**Histone H3 (H3C15) in Sus scrofa**

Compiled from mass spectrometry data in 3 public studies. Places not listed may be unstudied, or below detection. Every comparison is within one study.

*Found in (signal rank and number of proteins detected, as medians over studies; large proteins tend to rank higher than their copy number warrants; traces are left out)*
caudate nucleus: #140 of 5100 (1 study)
small intestine submucosa: #100 of 1300 (1 study)
vocal fold: #250 of 1600 (1 study)
lung: #580 of 920 (1 study)